## Oryza sativa Cytochrome (Os10g0518200)

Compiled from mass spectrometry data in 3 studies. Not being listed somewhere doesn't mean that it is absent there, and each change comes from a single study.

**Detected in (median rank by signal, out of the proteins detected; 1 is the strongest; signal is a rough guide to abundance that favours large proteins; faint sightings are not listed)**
shoot (Oryza sativa with Rhizoctonia solani) [rank 1600 of 4300 (1 study)]
shoot [rank 1600 of 4300 (1 study)]
seed [rank 2100 of 6000 (1 study)]
seedling [rank 2100 of 4200 (1 study)]

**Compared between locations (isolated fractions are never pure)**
Oryza sativa; seed vs leaf: 4.3-fold higher (n=3)